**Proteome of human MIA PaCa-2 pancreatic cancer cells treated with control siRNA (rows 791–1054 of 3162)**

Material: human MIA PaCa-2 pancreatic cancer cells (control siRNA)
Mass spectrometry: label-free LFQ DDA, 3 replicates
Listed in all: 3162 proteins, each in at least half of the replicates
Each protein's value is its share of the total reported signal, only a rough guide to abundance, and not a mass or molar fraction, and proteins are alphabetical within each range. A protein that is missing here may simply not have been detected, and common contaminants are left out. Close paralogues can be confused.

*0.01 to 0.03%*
ABCF1 [Q8NE71]
ABCF2 [Q9UG63]
ACAT1 [P24752]
ACIN1 [Q9UKV3]
ACO2 [Q99798]
ACTR1A [P61163]
ADAR [P55265]
ADIRF [Q15847]
ADRM1 [Q16186]
ALDH18A1 [P54886]
ALDH1B1 [P30837]
ALDH3A2 [P51648]
ANXA4 [P09525]
AP2A2 [O94973]
APRT [P07741]
ARF4 [P18085]
ARL3 [P36405]
ARL8B [Q9NVJ2]
ARPC5 [O15511]
ARPC5L [Q9BPX5]
ATAD3A [Q9NVI7]
ATG3 [Q9NT62]
ATP2A2 [P16615]
ATP5MG [O75964]
ATP5MK [Q96IX5]
ATP6V1E1 [P36543]
ATXN10 [Q9UBB4]
ATXN2L [Q8WWM7]
BAG2 [O95816]
BANF1 [O75531]
BOLA2 [Q9H3K6]
BUB3 [O43684]
CALB2 [P22676]
CAPZA2 [P47755]
CARS2 [Q9HA77]
CAST [P20810]
CCAR2 [Q8N163]
CD9 [P21926]
CERS2 [Q96G23]
CHCHD3 [Q9NX63]
CIRBP [Q14011]
CKAP5 [Q14008]
CLTA [P09496]
CNP [P09543]
COLGALT1 [Q8NBJ5]
COPA [P53621]
COPB1 [P53618]
COPB2 [P35606]
COPE [O14579]
COPG1 [Q9Y678]
COPS5 [Q92905]
COPS6 [Q7L5N1]
COX20 [Q5RI15]
CRYZ [Q08257]
CSNK2A2 [P19784]
CSNK2B [P67870]
CTPS1 [P17812]
DDX18 [Q9NVP1]
DEK [P35659]
DLAT [P10515]
DNAJB11 [Q9UBS4]
DNAJB6 [O75190]
DOCK11 [Q5JSL3]
DYNC1LI2 [O43237]
DYNLRB1/DYNLRB2 [Q9NP97]
ECH1 [Q13011]
ECI2 [O75521]
EDC4 [Q6P2E9]
EDF1 [O60869]
EIF2AK2 [P19525]
EIF3G [O75821]
EIF3M [Q7L2H7]
EIF4A2 [Q14240]
ELOB [Q15370]
ELOVL1 [Q9BW60]
ERMP1 [Q7Z2K6]
ETFB [P38117]
EWSR1 [Q01844]
EXOSC7 [Q15024]
FAF2 [Q96CS3]
FAM162A [Q96A26]
FEN1 [P39748]
FLII [Q13045]
FUBP1 [Q96AE4]
GANAB [Q14697]
GBE1 [Q04446]
GCN1 [Q92616]
GFM1 [Q96RP9]
GMFB [P60983]
GNE [Q9Y223]
GNL3 [Q9BVP2]
GPS1 [Q13098]
GSTO1 [P78417]
GSTT2B/GSTT2 [P0CG30]
GTPBP4 [Q9BZE4]
HARS1 [P12081]
HAT1 [O14929]
HCCS [P53701]
HEBP1 [Q9NRV9]
HIBADH [P31937]
HKDC1 [Q2TB90]
HMGN2/HMGN3 [P05204]
HMOX2 [P30519]
HNRNPUL2 [Q1KMD3]
HSD17B10 [Q99714]
HSD17B4 [P51659]
IDH1 [O75874]
IDH3A [P50213]
IPO9 [Q96P70]
ITGB1 [P05556]
ITPA [Q9BY32]
KDELR1 [P24390]
KIF21A [Q7Z4S6]
KIF5B [P33176]
KIFC1 [Q9BW19]
LMAN1 [P49257]
LMAN2 [Q12907]
LMNB2 [Q03252]
LRPAP1 [P30533]
LRRC47 [Q8N1G4]
LUC7L2 [Q9Y383]
MACF1 [H3BPE1]
MAD2L1 [Q13257]
MAP4 [P27816]
MAPK1 [P28482]
MCM5 [P33992]
MGST1 [P10620]
MOGS [Q13724]
MRTO4 [Q9UKD2]
MT1E [P04732]
MTCH2 [Q9Y6C9]
MTREX [P42285]
MYDGF [Q969H8]
MYH10 [P35580]
NAA50 [Q9GZZ1]
NANS [Q9NR45]
NASP [P49321]
NCLN [Q969V3]
NDUFB10 [O96000]
NIT2 [Q9NQR4]
NMD3 [Q96D46]
NOL11 [Q9H8H0]
NRBP1 [Q9UHY1]
NT5E [P21589]
NUDC [Q9Y266]
NUDT21 [O43809]
NUP93 [Q8N1F7]
OGDH [Q02218]
OPA1 [O60313]
PAFAH1B1 [P43034]
PAFAH1B2 [P68402]
PBK [Q96KB5]
PCK2 [Q16822]
PDAP1 [Q13442]
PDCD6 [O75340]
PDCL3 [Q9H2J4]
PEPD [P12955]
PES1 [O00541]
PFDN5 [Q99471]
PHGDH [O43175]
PITPNB [P48739]
PLEC [Q15149]
PLOD1 [Q02809]
PNPT1 [Q8TCS8]
PODXL [O00592]
PPAN [Q9NQ55]
PPID [Q08752]
PPIH [O43447]
PPP2R2A [P63151]
PPP3R1 [P63098]
PPP4C [P60510]
PRMT5 [O14744]
PRPF40A [O75400]
PRPS1 [P60891]
PRRC2C [Q9Y520]
PSIP1 [O75475]
PSMD4 [P55036]
PSMD5 [Q16401]
PSMD8 [P48556]
PSME1 [Q06323]
PSMG1 [O95456]
PSMG3 [Q9BT73]
PSPC1 [Q8WXF1]
PTRH2 [Q9Y3E5]
RAB14 [P61106]
RAB18 [Q9NP72]
RAB8A [P61006]
RAD23B [P54727]
RALY [Q9UKM9]
RBM14 [Q96PK6]
RCN1 [Q15293]
RECQL [P46063]
REEP5 [Q00765]
RPA1 [P27694]
RPF2 [Q9H7B2]
RPL29 [P47914]
RPL7L1 [Q6DKI1]
RRS1 [Q15050]
RSU1 [Q15404]
RTN3 [O95197]
SDHA [P31040]
SEC61A1 [P61619]
SEC61B [P60468]
SEH1L [Q96EE3]
SEPTIN11 [Q9NVA2]
SF3A3 [Q12874]
SH3GL1 [Q99961]
SLC16A1 [P53985]
SLC1A5 [Q15758]
SLC38A2 [Q96QD8]
SMC2 [O95347]
SOAT1 [P35610]
SOD2 [P04179]
SPCS3 [P61009]
SPRY4 [Q9C004]
SRP54 [P61011]
SRP68 [Q9UHB9]
SRRM1 [Q8IYB3]
SRSF10 [O75494]
SRSF5 [Q13243]
SRSF9 [Q13242]
STAT1 [P42224]
STAT3 [P40763]
STT3A [P46977]
SUCLG2 [Q96I99]
SUGT1 [Q9Y2Z0]
TAF15 [Q92804]
TBCB [Q99426]
THRAP3 [Q9Y2W1]
TIMM44 [O43615]
TIPRL [O75663]
TLN1 [Q9Y490]
TMED7 [Q9Y3B3]
TMEM205 [Q6UW68]
TMEM43 [Q9BTV4]
TMX1 [Q9H3N1]
TNFRSF6B [O95407]
TOMM70 [O94826]
TOR1AIP1 [J3KN66]
TPD52L2 [O43399]
TPM4 [A0A2R8Y5V9]
TRIP12 [Q14669]
TRMT112 [Q9UI30]
TRMT61A [Q96FX7]
TTLL12 [Q14166]
TXNDC12 [O95881]
UBAP2L [F8W726]
UBE2V1 [Q13404]
UCHL5 [Q9Y5K5]
UCK2 [Q9BZX2]
UQCRC1 [P31930]
UQCRC2 [P22695]
VAMP3 [Q15836]
VARS1 [P26640]
VBP1 [P61758]
VPS26A [O75436]
VPS28 [Q9UK41]
WDR75 [Q8IWA0]
XRN2 [Q9H0D6]
YES1 [P07947]
YTHDF2 [Q9Y5A9]
ZC3H15 [Q8WU90]
ZMPSTE24 [O75844]
ZYX [Q15942]